== Triacylglycerols, diacylglycerols and phospholipids in livers of wild-type mice fed a Western diet ==

Livers were collected from wild-type mice fed a high-fat, high-sugar Western diet for six weeks and given daily vehicle by oral gavage for the last three weeks. The livers were freeze-clamped, lipids were extracted, and a targeted set of triacylglycerol (TG), diacylglycerol (DG), phosphatidylcholine (PC) and phosphatidylethanolamine (PE) species was measured by reversed-phase LC-MS in positive mode. Species are named by total carbons and double bonds across their fatty acyl chains.

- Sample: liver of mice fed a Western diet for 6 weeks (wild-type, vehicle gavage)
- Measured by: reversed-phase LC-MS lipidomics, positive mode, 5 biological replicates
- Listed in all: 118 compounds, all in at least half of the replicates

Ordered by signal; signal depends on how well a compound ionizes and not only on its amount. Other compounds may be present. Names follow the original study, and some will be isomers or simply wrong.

1. TG 50:2
2. TG 52:2
3. TG 52:1
4. TG 48:2
5. TG 54:1
6. DG 36:3
7. TG 54:2
8. TG 50:3
9. DG 36:2
10. TG 50:0
11. TG 48:1
12. TG 51:2
13. TG 51:1
14. DG 34:1
15. TG 53:2
16. PC 36:2
17. TG 50:1
18. TG 51:3
19. TG 48:3
20. TG 53:3
21. DG 34:2
22. TG 56:3
23. PC 34:2
24. PC 38:7
25. TG 49:2
26. TG 46:1
27. PC 34:1
28. TG 56:7
29. TG 54:4
30. TG 56:6
31. TG 52:4
32. TG 48:0
33. PE 38:6
34. PC 35:1
35. PE 38:3
36. PC 36:4
37. PC 38:5
38. TG 49:1
39. PC 38:6
40. PC 36:1
41. DG 36:4
42. TG 54:7
43. TG 50:4
44. TG 55:3
45. PE 38:4
46. PE 38:5
47. TG 56:2
48. TG 46:2
49. PC 32:1
50. PC 40:6
51. TG 50:5
52. PE 36:4
53. PC 36:3
54. PC 40:7
55. TG 56:5
56. DG 34:3
57. TG 44:1
58. PC 40:8
59. TG 47:1
60. TG 46:0
61. TG 49:3
62. TG 52:5
63. DG 36:1
64. PE 40:7
65. TG 56:8
66. PE 36:3
67. DG 38:2
68. TG 55:4
69. PC 33:1
70. TG 54:8
71. TG 47:2
72. PE 40:6
73. TG 47:3
74. DG 38:6
75. TG 44:2
76. DG 32:2
77. PC 32:2
78. PE 34:4
79. DG 38:5
80. PC 32:0
81. DG 32:0
82. DG 36:5
83. DG 40:7
84. TG 45:1
85. PC 34:0
86. TG 55:7
87. TG 58:2
88. PC 40:9
89. TG 56:9
90. TG 58:3
91. TG 45:2
92. TG 43:1
93. TG 44:0
94. PE 38:7
95. PC 38:1
96. PC 38:2
97. TG 60:11
98. DG 40:5
99. TG 57:8
100. DG 40:2
101. TG 42:0
102. PC 42:9
103. DG 42:7
104. DG 40:4
105. DG 38:7
106. DG 30:2
107. PE 32:1
108. PC 42:11
109. DG 40:8
110. PC 42:7
111. TG 45:3
112. PE 40:8
113. PC 44:12
114. PC 42:8
115. TG 60:3
116. TG 60:5
117. PC 40:2
118. PE 36:6

Triacylglycerols dominate the top of the ranking, led by TG 50:2, TG 52:2 and TG 52:1, which fits a liver accumulating fat on a Western diet. Diacylglycerols such as DG 36:3 and DG 36:2 also rank high, and PC 36:2 and PC 34:2 are among the most intense phospholipids. The panel covers only four lipid classes, so it is not a survey of the whole hepatic lipidome.